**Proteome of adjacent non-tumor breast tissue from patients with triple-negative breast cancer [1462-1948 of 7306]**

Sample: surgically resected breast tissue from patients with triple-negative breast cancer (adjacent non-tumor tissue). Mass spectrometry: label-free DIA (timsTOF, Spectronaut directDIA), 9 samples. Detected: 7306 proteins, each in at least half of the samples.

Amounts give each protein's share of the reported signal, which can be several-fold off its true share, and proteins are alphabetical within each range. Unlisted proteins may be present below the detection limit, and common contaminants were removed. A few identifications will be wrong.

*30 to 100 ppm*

| gene or accession | description |
| --- | --- |
| A0A125U0V4 | GCT-A2 heavy chain variable region |
| A0A140VKF9 | Enoyl-CoA hydratase domain-containing protein 3, mitochondrial |
| A0A1W2PNV4 | Actin-related protein 2/3 complex subunit 1A |
| A0A1W6IYI9 | N90-VRC38.04 heavy chain variable region |
| A0A3R5W301 | SUMO-activating enzyme subunit 2 |
| A0A5C2FU07 | IGL c468_light_IGKV1D-39_IGKJ4 |
| A0A5C2FU92 | IGL c551_light_IGLV3-25_IGLJ3 |
| A0A5C2FUM1 | IGL c708_light_IGKV3-15_IGKJ3 |
| A0A5C2FVR9 | IGL c1101_light_IGKV1D-17_IGKJ1 |
| A0A5C2FWU1 | IGL c1501_light_IGKV3-11_IGKJ4 |
| A0A5C2FX54 | IGL c1549_light_IGKV1D-39_IGKJ1 |
| A0A5C2FX55 | IGL c1432_light_IGKV1D-39_IGKJ4 |
| A0A5C2FX99 | IGL c1589_light_IGKV4-1_IGKJ4 |
| A0A5C2FY51 | IGL c1096_light_IGLV6-57_IGLJ2 |
| A0A5C2FYE4 | IGL c1674_light_IGKV3-11_IGKJ2 |
| A0A5C2FZ15 | IGL c2139_light_IGKV1D-39_IGKJ4 |
| A0A5C2FZN7 | IGL c2406_light_IGKV1D-39_IGKJ1 |
| A0A5C2G0C4 | IGL c1856_light_IGKV3-20_IGKJ1 |
| A0A5C2G0W5 | IGL c1117_light_IGKV3-11_IGKJ4 |
| A0A5C2G0X4 | IGL c2809_light_IGLV1-44_IGLJ3 |
| A0A5C2G0Z6 | IGL c2829_light_IGKV4-1_IGKJ4 |
| A0A5C2G1Q1 | IGL c2386_light_IGKV1-27_IGKJ5 |
| A0A5C2G1Y8 | IGL c1487_light_IGKV1D-39_IGKJ1 |
| A0A5C2G278 | IGL c3269_light_IGLV7-46_IGLJ2 |
| A0A5C2G599 | IGH c281_heavy__IGHV5-51_IGHD3-22_IGHJ4 |
| A0A5C2G647 | IGH c42_heavy__IGHV5-51_IGHD3-10_IGHJ4 |
| A0A5C2G711 | IGL c224_light_IGKV3-11_IGKJ4 |
| A0A5C2G755 | IGL c3537_light_IGKV4-1_IGKJ4 |
| A0A5C2G7H5 | IGH c562_heavy__IGHV3-23_IGHD4-11_IGHJ4 |
| A0A5C2G823 | IGL c3907_light_IGKV3-20_IGKJ3 |
| A0A5C2G9L4 | IGH + IGL c494_heavy_IGHV3-9_IGHD4-11_IGHJ3 |
| A0A5C2G9Q2 | IGL c555_light_IGKV3-11_IGKJ4 |
| A0A5C2GA94 | IGH + IGL c122_light_IGKV4-1_IGKJ3 |
| A0A5C2GAQ0 | IGH + IGL c251_heavy_IGHV1-2_IGHD1-26_IGHJ1 |
| A0A5C2GAW1 | IGL c562_light_IGKV1D-39_IGKJ1 |
| A0A5C2GBP9 | IGH + IGL c525_light_IGKV3-15_IGKJ1 |
| A0A5C2GDW4 | IG c684_heavy_IGHV3-15_IGHD3-9_IGHJ3 |
| A0A5C2GER2 | IG c331_heavy_IGHV3-48_IGHD2-21_IGHJ6 |
| A0A5C2GGR9 | IG c30_heavy_IGHV3-23_IGHD2-2_IGHJ3 |
| A0A5C2GIP2 | IG c31_light_IGLV2-14_IGLJ1 |
| A0A5C2GIT4 | IG c17_heavy_IGHV5-51_IGHD5-12_IGHJ6 |
| A0A5C2GJI3 | IG c881_heavy_IGHV3-21_IGHD6-6_IGHJ4 |
| A0A5C2GJK5 | IG c281_light_IGKV3-15_IGKJ4 |
| A0A5C2GKN5 | IG c369_heavy_IGHV3-74_IGHD1-26_IGHJ4 |
| A0A5C2GKT1 | IG c132_heavy_IGHV3-9_IGHD1-7_IGHJ3 |
| A0A5C2GL81 | IG c325_heavy_IGHV5-51_IGHD5-24_IGHJ4 |
| A0A5C2GLH1 | IG c951_heavy_IGHV4-39_IGHD2-21_IGHJ4 |
| A0A5C2GMJ4 | IG c340_heavy_IGHV3-15_IGHD3-9_IGHJ3 |
| A0A5C2GMS9 | IG c1318_light_IGKV3-20_IGKJ2 |
| A0A5C2GMT4 | IG c755_heavy_IGHV4-39_IGHD1-26_IGHJ5 |
| A0A5C2GMZ8 | IG c233_heavy_IGHV3-74_IGHD1-7_IGHJ2 |
| A0A5C2GN03 | IG c825_heavy_IGHV3-48_IGHD3-9_IGHJ6 |
| A0A5C2GN64 | IG c618_heavy_IGHV3-15_IGHD1-26_IGHJ4 |
| A0A5C2GNA0 | IG c796_heavy_IGHV3-33_IGHD4-17_IGHJ4 |
| A0A5C2GNU6 | IG c888_heavy_IGHV3-66_IGHD2-2_IGHJ3 |
| A0A5C2GP67 | IG c633_heavy_IGHV3-21_IGHD6-19_IGHJ6 |
| A0A5C2GQG4 | IG c780_heavy_IGHV3-11_IGHD4-23_IGHJ4 |
| A0A5C2GR82 | IG c1852_heavy_IGHV3-23_IGHD2-21_IGHJ4 |
| A0A5C2GS63 | IG c211_light_IGKV1-27_IGKJ4 |
| A0A5C2GSN2 | IG c525_light_IGKV3-15_IGKJ1 |
| A0A5C2GV66 | IG c1455_light_IGKV1D-39_IGKJ1 |
| A0A5C2GVJ9 | IG c529_light_IGLV3-25_IGLJ2 |
| A0A5C2GX14 | IG c220_light_IGKV2D-29_IGKJ1 |
| A0A5C2H0E8 | IG c1550_light_IGKV3-15_IGKJ1 |
| A0A7S5BYB3 | IGH c457_heavy_IGHV3-23_IGHD6-13_IGHJ4 |
| A0A7S5BZA6 | IGH c1047_heavy_IGHV3-23_IGHD6-19_IGHJ4 |
| A0A7S5BZJ5 | IGH c364_heavy_IGHV3-15_IGHD6-19_IGHJ4 |
| A0A7S5BZS1 | IGH c469_heavy_IGHV3-74_IGHD3-22_IGHJ3 |
| A0A7S5BZY8 | IGH c1014_heavy_IGHV3-74_IGHD5-24_IGHJ4 |
| A0A7S5C0H9 | IGH c1841_heavy_IGHV1-69_IGHD2-15_IGHJ2 |
| A0A7S5C286 | IGH c385_heavy_IGHV3-23_IGHD3-22_IGHJ4 |
| A0A7S5C2Z3 | IGH c2405_heavy_IGHV3-64_IGHD3-16_IGHJ4 |
| A0A7S5C385 | IGH c3398_heavy_IGHV3-13_IGHD5-18_IGHJ4 |
| A0A7S5C3C4 | IGH c3448_heavy_IGHV3-48_IGHD2-15_IGHJ4 |
| A0A7S5C5Q0 | IGH c3574_heavy_IGHV3-23_IGHD4-17_IGHJ4 |
| A0A7S5ET97 | IGH c136_heavy_IGHV4-59B_IGHD6-19_IGHJ4 |
| A0A7S5EWG2 | IGH c1049_heavy_IGHV3-11_IGHD6-13_IGHJ5 |
| A0A7S5EWV0 | IGH c3855_heavy_IGHV5-51_IGHD6-13_IGHJ6 |
| A0A7S5EYK0 | IGH c4004_heavy_IGHV3-72_IGHD5-5_IGHJ4 |
| A0A7T0LNF5 | Immunglobulin kappa chain variable region |
| A0A8I5KW61 | C-X-C motif chemokine |
| A5Y5A3 | PC1/MRPS28 fusion protein |
| A8K3B0 | phosphopyruvate hydratase |
| ABHD10 | Palmitoyl-protein thioesterase ABHD10, mitochondrial |
| ACACB | Acetyl-CoA carboxylase 2 |
| ACAD9 | Complex I assembly factor ACAD9, mitochondrial |
| ACADS | Short-chain specific acyl-CoA dehydrogenase, mitochondrial |
| ACADSB | Short/branched chain specific acyl-CoA dehydrogenase, mitochondrial |
| ACAT2 | Acetyl-CoA acetyltransferase, cytosolic |
| ACOT13 | Acyl-coenzyme A thioesterase 13 |
| ACSS2 | Acetyl-coenzyme A synthetase, cytoplasmic |
| ACTR1B | Beta-centractin |
| ADH1C | Alcohol dehydrogenase 1C |
| ADK | Adenosine kinase |
| AFG3L2 | Mitochondrial inner membrane m-AAA protease component AFG3L2 |
| AGL | Glycogen debranching enzyme |
| AIFM1 | Apoptosis-inducing factor 1, mitochondrial |
| AIMP1 | Aminoacyl tRNA synthase complex-interacting multifunctional protein 1 |
| AIP | peptidylprolyl isomerase |
| AK4 | Adenylate kinase 4, mitochondrial |
| AK5 | Adenylate kinase isoenzyme 5 |
| AKR1C3 | Aldo-keto reductase family 1 member C3 |
| ALDH16A1 | Aldehyde dehydrogenase family 16 member A1 |
| ALDH1B1 | Aldehyde dehydrogenase X, mitochondrial |
| ALDH1L1 | Cytosolic 10-formyltetrahydrofolate dehydrogenase |
| ALYREF | THO complex subunit 4 |
| ANKFY1 | Rabankyrin-5 |
| AP3B1 | AP-3 complex subunit beta-1 |
| APOL1 | Apolipoprotein L1 |
| APOM | Apolipoprotein M |
| ARAP1 | Arf-GAP with Rho-GAP domain, ANK repeat and PH domain-containing protein 1 |
| ARF5 | ADP-ribosylation factor 5 |
| ARL8A | ADP-ribosylation factor-like protein 8A |
| ARL8B | ADP-ribosylation factor-like protein 8B |
| ARSA | Arylsulfatase A |
| ASCC1 | Activating signal cointegrator 1 complex subunit 1 |
| ATG3 | Ubiquitin-like-conjugating enzyme ATG3 |
| ATP1B3 | Sodium/potassium-transporting ATPase subunit beta-3 |
| ATP6V0D1 | V-type proton ATPase subunit d 1 |
| ATP6V1B2 | V-type proton ATPase subunit B, brain isoform |
| ATP6V1C1 | V-type proton ATPase subunit C 1 |
| BAG1 | BAG family molecular chaperone regulator 1 |
| BAX | Apoptosis regulator BAX |
| BCHE | Cholinesterase |
| BCKDHA | 2-oxoisovalerate dehydrogenase subunit alpha, mitochondrial |
| BCL2L2-PABPN1 | Bcl-2-like protein 2 |
| BIN1 | Myc box-dependent-interacting protein 1 |
| BUB3 | Mitotic checkpoint protein BUB3 |
| C9J0J7 | Profilin |
| CACNA2D1 | Calcium voltage-gated channel auxiliary subunit alpha2delta 1 |
| CACYBP | Calcyclin-binding protein |
| CAD | Multifunctional protein CAD |
| CAP2 | Adenylyl cyclase-associated protein 2 |
| CCAR2 | Cell cycle and apoptosis regulator protein 2 |
| CCS | Copper chaperone for superoxide dismutase |
| CD151 | CD151 antigen |
| CD200R1 | CD200R1 protein |
| CD248 | Endosialin |
| CD74 | HLA class II histocompatibility antigen gamma chain |
| CD81 | CD81 antigen |
| CD9 | CD9 antigen |
| CDH5 | Cadherin-5 |
| CDIPT | CDP-diacylglycerol--inositol 3-phosphatidyltransferase |
| CDK5RAP3 | CDK5 regulatory subunit-associated protein 3 |
| CFL2 | Cofilin-2 |
| CHCHD3 | MICOS complex subunit MIC19 |
| CKMT1A | Creatine kinase U-type, mitochondrial |
| CMBL | Carboxymethylenebutenolidase homolog |
| CNPY2 | Protein canopy homolog 2 |
| COASY | Bifunctional coenzyme A synthase |
| COLGALT1 | Procollagen galactosyltransferase 1 |
| COPE | Coatomer subunit epsilon |
| COPS3 | COP9 signalosome complex subunit 3 |
| COPS5 | COP9 signalosome complex subunit 5 |
| COPZ1 | Coatomer subunit zeta-1 |
| CPB2 | Carboxypeptidase B2 |
| CPM | Carboxypeptidase M |
| CPN2 | Carboxypeptidase N subunit 2 |
| CPNE2 | Copine-2 |
| CPPED1 | Serine/threonine-protein phosphatase CPPED1 |
| CPQ | Carboxypeptidase Q |
| CPVL | Probable serine carboxypeptidase CPVL |
| CRIP2 | Cysteine-rich protein 2 |
| CRTAC1 | Cartilage acidic protein 1 |
| CSE1L | Exportin-2 |
| CSRP1 | Cysteine and glycine-rich protein 1 |
| CUL4B | Cullin-4B |
| DAB2 | Disabled homolog 2 |
| DCPS | m7GpppX diphosphatase |
| DCTN3 | Dynactin subunit 3 |
| DCTN6 | Dynactin subunit 6 |
| DDX31 | ATP-dependent DNA helicase DDX31 |
| DDX6 | Probable ATP-dependent RNA helicase DDX6 |
| DERA | Deoxyribose-phosphate aldolase |
| DHRS7 | Dehydrogenase/reductase SDR family member 7 |
| DIABLO | Diablo IAP-binding mitochondrial protein |
| DMD | Dystrophin |
| DNAJB11 | DnaJ homolog subfamily B member 11 |
| DPP3 | Dipeptidyl peptidase 3 |
| DPP4 | Dipeptidyl peptidase 4 |
| DUT | Deoxyuridine 5'-triphosphate nucleotidohydrolase, mitochondrial |
| DYNC1I2 | Cytoplasmic dynein 1 intermediate chain 2 |
| DYNC1LI2 | Cytoplasmic dynein 1 light intermediate chain 2 |
| DYSF | Dysferlin |
| EEA1 | Early endosome antigen 1 |
| EFEMP2 | EGF-containing fibulin-like extracellular matrix protein 2 |
| EFHD2 | EF-hand domain-containing protein D2 |
| EFTUD2 | 116 kDa U5 small nuclear ribonucleoprotein component |
| EIF3B | Eukaryotic translation initiation factor 3 subunit B |
| EIF3G | Eukaryotic translation initiation factor 3 subunit G |
| EIF3K | Eukaryotic translation initiation factor 3 subunit K |
| EIF3L | Eukaryotic translation initiation factor 3 subunit L |
| EIF4A2 | Eukaryotic initiation factor 4A-II |
| EIF4E | Eukaryotic translation initiation factor 4E |
| EIF4G1 | Eukaryotic translation initiation factor 4 gamma 1 |
| EIF5 | Eukaryotic translation initiation factor 5 |
| EIF6 | Eukaryotic translation initiation factor 6 |
| ELANE | Neutrophil elastase |
| ELOB | Elongin-B |
| EMILIN2 | EMILIN-2 |
| ENDOD1 | Endonuclease domain-containing 1 protein |
| ENOPH1 | Enolase-phosphatase 1 |
| EPB41L1 | Erythrocyte membrane protein band 4.1 like 1 |
| EPB42 | Protein 4.2 |
| EPRS1 | Bifunctional glutamate/proline--tRNA ligase |
| EPS15 | Epidermal growth factor receptor substrate 15 |
| EWSR1 | RNA-binding protein EWS |
| F10 | Coagulation factor X |
| F9 | Coagulation factor IX |
| FAHD2A | Oxaloacetate tautomerase FAHD2A, mitochondrial |
| FAM162A | Protein FAM162A |
| FARSA | Phenylalanine--tRNA ligase alpha subunit |
| FBLN7 | Fibulin-7 |
| FBXO2 | F-box only protein 2 |
| FERMT3 | Fermitin family homolog 3 |
| FGFR2-AHCYL1 | Adenosylhomocysteinase |
| FKBP10 | Peptidyl-prolyl cis-trans isomerase FKBP10 |
| FKBP4 | Peptidyl-prolyl cis-trans isomerase FKBP4 |
| FLII | Protein flightless-1 homolog |
| FN3KRP | Ketosamine-3-kinase |
| FNTA | Protein farnesyltransferase/geranylgeranyltransferase type-1 subunit alpha |
| FUCA1 | Tissue alpha-L-fucosidase |
| GALK1 | Galactokinase |
| GARS1 | Glycine--tRNA ligase |
| GART | Trifunctional purine biosynthetic protein adenosine-3 |
| GATD3 | Glutamine amidotransferase-like class 1 domain-containing protein 3, mitochondrial |
| GBP1 | Guanylate-binding protein 1 |
| GCDH | Glutaryl-CoA dehydrogenase, mitochondrial |
| GCLC | Glutamate--cysteine ligase |
| GGCT | Gamma-glutamylcyclotransferase |
| GIMAP4 | GTPase IMAP family member 4 |
| GLG1 | Golgi apparatus protein 1 |
| GLIPR2 | Golgi-associated plant pathogenesis-related protein 1 |
| GLRX3 | Glutaredoxin-3 |
| GMFB | Glia maturation factor beta |
| GMFG | Glia maturation factor gamma |
| GMPPB | Mannose-1-phosphate guanylyltransferase catalytic subunit beta |
| GNA13 | Guanine nucleotide-binding protein subunit alpha-13 |
| GNAI1 | Guanine nucleotide-binding protein G(i) subunit alpha-1 |
| GNG10 | Guanine nucleotide-binding protein G(I)/G(S)/G(O) subunit gamma-10 |
| GORASP2 | Golgi reassembly-stacking protein 2 |
| GOT1 | Aspartate aminotransferase, cytoplasmic |
| GRB2 | Growth factor receptor-bound protein 2 |
| GTF2I | non-specific serine/threonine protein kinase |
| H1-10 | H1.10 linker histone |
| H6PD | GDH/6PGL endoplasmic bifunctional protein |
| HAGH | Hydroxyacylglutathione hydrolase, mitochondrial |
| HARS1 | Histidine--tRNA ligase, cytoplasmic |
| HINT2 | Adenosine 5'-monophosphoramidase HINT2 |
| HLA-A | HLA class I histocompatibility antigen, A alpha chain |
| HMGCL | Hydroxymethylglutaryl-CoA lyase, mitochondrial |
| HMGCS2 | Hydroxymethylglutaryl-CoA synthase, mitochondrial |
| HYI | Putative hydroxypyruvate isomerase |
| HZGJ | Dynein axonemal assembly factor 10 |
| IARS1 | Isoleucine--tRNA ligase, cytoplasmic |
| IFIT2 | Interferon-induced protein with tetratricopeptide repeats 2 |
| ILVBL | 2-hydroxyacyl-CoA lyase 2 |
| IMPA1 | Inositol monophosphatase 1 |
| IMPDH | Inosine-5'-monophosphate dehydrogenase |
| INPPL1 | Phosphatidylinositol 3,4,5-trisphosphate 5-phosphatase 2 |
| IPO7 | Importin-7 |
| ISOC2 | Isochorismatase domain-containing protein 2 |
| ITGA5 | Integrin alpha-5 |
| ITGB5 | Integrin beta-5 |
| ITIH5 | Inter-alpha (Globulin) inhibitor H5, isoform CRA_e |
| IVD | Isovaleryl-CoA dehydrogenase, mitochondrial |
| KIF5B | Kinesin-1 heavy chain |
| KPNA3 | Importin subunit alpha-4 |
| LAMA3 | Laminin subunit alpha-3 |
| LARS1 | Leucine--tRNA ligase, cytoplasmic |
| LCN2 | Neutrophil gelatinase-associated lipocalin |
| LEMD2 | LEM domain-containing protein 2 |
| LIN7C | Protein lin-7 homolog C |
| LMOD1 | Leiomodin-1 |
| LNPK | Endoplasmic reticulum junction formation protein lunapark |
| LSS | Lanosterol synthase |
| LZIC | Protein LZIC |
| MARCKS | Myristoylated alanine-rich C-kinase substrate |
| MARS1 | Methionine--tRNA ligase, cytoplasmic |
| MAT2B | Methionine adenosyltransferase 2 subunit beta |
| MATN2 | Matrilin-2 |
| MCCC2 | Methylcrotonoyl-CoA carboxylase beta chain, mitochondrial |
| MCTS1 | Malignant T-cell-amplified sequence 1 |
| MECP2 | Methyl-CpG-binding protein 2 |
| MFGE8 | Lactadherin |
| MIEN1 | Migration and invasion enhancer 1 |
| MME | Neprilysin |
| MORC3 | MORC family CW-type zinc finger protein 3 |
| MOV10 | Helicase MOV-10 |
| MPP1 | 55 kDa erythrocyte membrane protein |
| MRRF | Ribosome-recycling factor, mitochondrial |
| MTAP | S-methyl-5'-thioadenosine phosphorylase |
| MTARC1 | Mitochondrial amidoxime-reducing component 1 |
| MTDH | Protein LYRIC |
| MYADM | Myeloid-associated differentiation marker |
| MYO1D | Unconventional myosin-Id |
| MYO6 | Unconventional myosin-VI |
| NAE1 | NEDD8-activating enzyme E1 regulatory subunit |
| NAMPT | Nicotinamide phosphoribosyltransferase |
| NAP1L1 | Nucleosome assembly protein 1 like 1 |
| NAP1L4 | Nucleosome assembly protein 1-like 4 |
| NBEA | Neurobeachin |
| NCALD | Neurocalcin-delta |
| NCKAP1 | Nck-associated protein 1 |
| NCLN | BOS complex subunit NCLN |
| NDUFA10 | NADH dehydrogenase [ubiquinone] 1 alpha subcomplex subunit 10, mitochondrial |
| NDUFA8 | NADH dehydrogenase [ubiquinone] 1 alpha subcomplex subunit 8 |
| NDUFA9 | NADH dehydrogenase [ubiquinone] 1 alpha subcomplex subunit 9, mitochondrial |
| NDUFB3 | NADH dehydrogenase [ubiquinone] 1 beta subcomplex subunit 3 |
| NDUFB8 | NADH dehydrogenase [ubiquinone] 1 beta subcomplex subunit 8, mitochondrial |
| NDUFS2 | NADH dehydrogenase [ubiquinone] iron-sulfur protein 2, mitochondrial |
| NDUFS8 | NADH dehydrogenase [ubiquinone] iron-sulfur protein 8, mitochondrial |
| NECAP2 | Adaptin ear-binding coat-associated protein 2 |
| NEDD8-MDP1 | Magnesium-dependent phosphatase 1 |
| NENF | Neudesin |
| NES | Nestin |
| NHLRC2 | NHL repeat-containing protein 2 |
| NIBAN2 | Protein Niban 2 |
| NIF3L1 | NIF3-like protein 1 |
| NIPSNAP1 | Protein NipSnap homolog 1 |
| NIT1 | Deaminated glutathione amidase |
| NME3 | Nucleoside diphosphate kinase 3 |
| NNMT | Nicotinamide N-methyltransferase |
| NOGOC | Reticulon |
| NOL11 | Nucleolar protein 11 |
| NOMO2 | BOS complex subunit NOMO2 |
| NOP56 | Nucleolar protein 56 |
| NSDHL | Sterol-4-alpha-carboxylate 3-dehydrogenase, decarboxylating |
| NT5C | 5'(3')-deoxyribonucleotidase, cytosolic type |
| NUDC | Nuclear migration protein nudC |
| OAT | Ornithine aminotransferase, mitochondrial |
| PAK2 | Serine/threonine-protein kinase PAK 2 |
| PCBD1 | Pterin-4-alpha-carbinolamine dehydratase |
| PCK2 | Phosphoenolpyruvate carboxykinase [GTP], mitochondrial |
| PDCD10 | Programmed cell death protein 10 |
| PDLIM4 | PDZ and LIM domain protein 4 |
| PEA15 | Astrocytic phosphoprotein PEA-15 |
| PFDN5 | Prefoldin subunit 5 |
| PFDN6 | Prefoldin subunit 6 |
| PFKM | ATP-dependent 6-phosphofructokinase, muscle type |
| PFKP | ATP-dependent 6-phosphofructokinase, platelet type |
| PHYHD1 | Phytanoyl-CoA dioxygenase domain-containing protein 1 |
| PICALM | Phosphatidylinositol-binding clathrin assembly protein |
| PITHD1 | PITH domain-containing protein 1 |
| PLCD1 | 1-phosphatidylinositol 4,5-bisphosphate phosphodiesterase delta-1 |
| PLPBP | Pyridoxal phosphate homeostasis protein |
| PLXDC2 | Plexin domain-containing protein 2 |
| PMM2 | Phosphomannomutase 2 |
| PMPCB | Mitochondrial-processing peptidase subunit beta |
| PNPO | Pyridoxine-5'-phosphate oxidase |
| POGLUT3 | Protein O-glucosyltransferase 3 |
| PPP2R2A | Serine/threonine-protein phosphatase 2A 55 kDa regulatory subunit B alpha isoform |
| PPT1 | Palmitoyl-protein thioesterase 1 |
| PRCP | Lysosomal Pro-X carboxypeptidase |
| PRPF19 | Pre-mRNA-processing factor 19 |
| PRPF8 | Pre-mRNA-processing-splicing factor 8 |
| PRTN3 | Myeloblastin |
| PSMB9 | Proteasome subunit beta type-9 |
| PSMC1 | 26S proteasome regulatory subunit 4 |
| PSMD1 | 26S proteasome non-ATPase regulatory subunit 1 |
| PSMD13 | 26S proteasome non-ATPase regulatory subunit 13 |
| PSMD3 | 26S proteasome non-ATPase regulatory subunit 3 |
| PSMD7 | 26S proteasome non-ATPase regulatory subunit 7 |
| PSMD9 | 26S proteasome non-ATPase regulatory subunit 9 |
| PSME2 | Proteasome activator complex subunit 2 |
| PTGFRN | Prostaglandin F2 receptor negative regulator |
| PTPRC | Receptor-type tyrosine-protein phosphatase C |
| PTX3 | Pentraxin-related protein PTX3 |
| PYGM | Glycogen phosphorylase, muscle form |
| QSOX1 | Sulfhydryl oxidase 1 |
| RAB27A | Ras-related protein Rab-27A |
| RAB35 | Ras-related protein Rab-35 |
| RAB5A | Ras-related protein Rab-5A |
| RAB8A | Ras-related protein Rab-8A |
| RAB8B | Ras-related protein Rab-8B |
| RABL3 | Rab-like protein 3 |
| RAD23A | UV excision repair protein RAD23 homolog A |
| RALY | RNA-binding protein Raly |
| RAP2C | Ras-related protein Rap-2c |
| RARS1 | Arginine--tRNA ligase, cytoplasmic |
| RBBP9 | Serine hydrolase RBBP9 |
| RBM39 | RNA-binding protein 39 |
| RBM4B | RNA-binding protein 4B |
| RBM8A | RNA-binding protein 8A |
| RCC1 | Regulator of chromosome condensation |
| RCC2 | Protein RCC2 |
| RECQL | ATP-dependent DNA helicase Q1 |
| RGS10 | Regulator of G-protein signaling 10 |
| RIC8A | Chaperone Ric-8A |
| RO60 | RNA-binding protein RO60 |
| RPA1 | Replication protein A 70 kDa DNA-binding subunit |
| RPIA | Ribose-5-phosphate isomerase |
| RPL17 | Large ribosomal subunit protein uL22 |
| RPL19 | Large ribosomal subunit protein eL19 |
| RPL29 | Large ribosomal subunit protein eL29 |
| RPL3 | Large ribosomal subunit protein uL3 |
| RPL34 | Large ribosomal subunit protein eL34 |
| RPL35 | Large ribosomal subunit protein uL29 |
| RPS23 | Small ribosomal subunit protein uS12 |
| S100A16 | Protein S100-A16 |
| SACM1L | Phosphatidylinositol-3-phosphatase SAC1 |
| SAE1 | SUMO-activating enzyme subunit 1 |
| SAFB | Scaffold attachment factor B1 |
| SAMM50 | Sorting and assembly machinery component 50 homolog |
| SART3 | Spliceosome associated factor 3, U4/U6 recycling protein |
| SBDS | Ribosome maturation protein SBDS |
| SCCPDH | Saccharopine dehydrogenase-like oxidoreductase |
| SCGB1D2 | Secretoglobin family 1D member 2 |
| SCPEP1 | Retinoid-inducible serine carboxypeptidase |
| SDC1 | Syndecan-1 |
| SEC11C | Signal peptidase complex catalytic subunit SEC11C |
| SEC13 | Protein SEC13 homolog |
| SEC23A | Protein transport protein Sec23A |
| SEC24C | Protein transport protein Sec24C |
| SEC61A1 | Protein transport protein Sec61 subunit alpha isoform 1 |
| SEPHS1 | Selenide, water dikinase 1 |
| SEPTIN8 | Septin-8 |
| SERPINB9 | Serpin B9 |
| SF1 | Splicing factor 1 |
| SF3B2 | Splicing factor 3B subunit 2 |
| SGSH | N-sulphoglucosamine sulphohydrolase |
| SHBG | Sex hormone-binding globulin |
| SHMT1 | Serine hydroxymethyltransferase, cytosolic |
| SHMT2 | Serine hydroxymethyltransferase, mitochondrial |
| SLC11A2 | Natural resistance-associated macrophage protein 2 |
| SLC25A13 | Electrogenic aspartate/glutamate antiporter SLC25A13, mitochondrial |
| SLC27A1 | Long-chain fatty acid transport protein 1 |
| SMS | Spermine synthase |
| SNRPA | U1 small nuclear ribonucleoprotein A |
| SNRPD1 | Small nuclear ribonucleoprotein Sm D1 |
| SNU13 | NHP2-like protein 1 |
| SNX2 | Sorting nexin-2 |
| SNX6 | Sorting nexin-6 |
| SORBS3 | Vinexin |
| SRP68 | Signal recognition particle subunit SRP68 |
| SRRT | Serrate RNA effector molecule homolog |
| SRSF9 | Serine/arginine-rich splicing factor 9 |
| SSH3 | Protein phosphatase Slingshot homolog 3 |
| STIM1 | Stromal interaction molecule 1 |
| STMN1 | Stathmin |
| STT3B | Dolichyl-diphosphooligosaccharide--protein glycosyltransferase subunit STT3B |
| STX12 | Syntaxin-12 |
| STX7 | Syntaxin-7 |
| STXBP3 | Syntaxin-binding protein 3 |
| SUCLA2 | Succinate--CoA ligase [ADP-forming] subunit beta, mitochondrial |
| SUCLG1 | Succinate--CoA ligase [ADP/GDP-forming] subunit alpha, mitochondrial |
| SUN2 | SUN domain-containing protein 2 |
| SUSD2 | Sushi domain-containing protein 2 |
| SYNGR2 | Synaptogyrin-2 |
| TAF15 | TATA-binding protein-associated factor 2N |
| TANGO2 | Transport and Golgi organization protein 2 homolog |
| TAPBP | Tapasin |
| TARS1 | Threonine--tRNA ligase 1, cytoplasmic |
| TBC1D15 | TBC1 domain family member 15 |
| TFG | Trafficking from ER to golgi regulator |
| TIMM13 | Mitochondrial import inner membrane translocase subunit Tim13 |
| TMEM135 | Transmembrane protein 135 |
| TMEM205 | Transmembrane protein 205 |
| TMOD1 | Tropomodulin-1 |
| TMX1 | Thioredoxin-related transmembrane protein 1 |
| TMX3 | Protein disulfide-isomerase TMX3 |
| TOLLIP | Toll-interacting protein |
| TOM1 | Target of Myb1 membrane trafficking protein |
| TOMM70 | Mitochondrial import receptor subunit TOM70 |
| TRA2B | Transformer-2 protein homolog beta |
| TRAPPC3 | Trafficking protein particle complex subunit 3 |
| TRMT11 | tRNA (guanine(10)-N(2))-methyltransferase TRMT11 |
| TST | Thiosulfate sulfurtransferase |
| TTC38 | Tetratricopeptide repeat protein 38 |
| TTLL12 | Tubulin--tyrosine ligase-like protein 12 |
| TWF2 | Twinfilin-2 |
| UBE2D3 | Ubiquitin-conjugating enzyme E2 D3 |
| UBQLN1 | Ubiquilin-1 |
| UFL1 | E3 UFM1-protein ligase 1 |
| URM1 | Ubiquitin-related modifier 1 |
| UTRN | Utrophin |
| VAPB | Vesicle-associated membrane protein-associated protein B/C |
| VK3 | VK3 protein |
| VKORC1L1 | Vitamin K epoxide reductase complex subunit 1-like protein 1 |
| VPS13C | Intermembrane lipid transfer protein VPS13C |
| VPS4A | Vacuolar protein sorting-associated protein 4A |
| WDR77 | Methylosome protein WDR77 |
| WFS1 | Wolframin |
| XPO1 | Exportin-1 |
| YARS1 | Tyrosine--tRNA ligase, cytoplasmic |
| ZFYVE19 | Abscission/NoCut checkpoint regulator |
| ZYX | Zyxin |